Equus caballus Purine rich element binding protein A (PURA)

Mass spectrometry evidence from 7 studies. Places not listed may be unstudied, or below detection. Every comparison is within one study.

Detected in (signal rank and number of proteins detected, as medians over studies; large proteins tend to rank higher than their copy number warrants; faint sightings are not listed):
* left atrium: no. 590 of 2800 (2 studies, 360 to 810)
* left ventricle: no. 810 of 2700 (1 study)
* right atrium: no. 860 of 3000 (1 study)
* articular cartilage: no. 910 of 3000 (1 study)
* superficial digital flexor tendon: no. 1200 of 4600 (1 study)
* endometrium: no. 870 of 2000 (1 study)
* dental pulp: no. 600 of 880 (1 study)
* common digital extensor tendon: no. 1300 of 3800 (1 study)
* myofibroblasts: no. 1200 of 3200 (1 study)
* deep digital flexor tendon: no. 1400 of 3900 (1 study)